Title: Cilia- and flagella-associated protein 91 (CFAP91) in Homo sapiens [Q7Z4T9]

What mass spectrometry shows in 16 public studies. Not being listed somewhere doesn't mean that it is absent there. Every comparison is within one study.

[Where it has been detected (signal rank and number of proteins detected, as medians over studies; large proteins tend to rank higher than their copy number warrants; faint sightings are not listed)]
sperm [#1400 of 5000 (5 studies, 1100 to 2900)]
bronchoalveolar lavage fluid [#1700 of 4600 (1 study)]
heart left ventricle [#1500 of 2500 (1 study)]
nasal epithelium ALI culture [#2200 of 4300 (1 study)]
nasal epithelium ALI culture (Homo sapiens with Severe acute respiratory syndrome coronavirus 2) [#2300 of 4300 (1 study)]
liver [#2800 of 6200 (2 studies, 2700 to 2800)]
MEG-01 cells [#3800 of 7400 (1 study)]
iPSC-derived dopaminergic neurons [#4600 of 8800 (1 study)]
HEK293T cells [#4700 of 9100 (2 studies, 4000 to 5400)]
colon organoids [#4500 of 7500 (1 study)]

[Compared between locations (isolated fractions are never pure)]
laser-microdissected epithelial cells from human fallopian tube lesions and high-grade serous carcinoma; FOXJ1-positive vs FOXJ1-negative epithelium: 2.2× higher (n=25)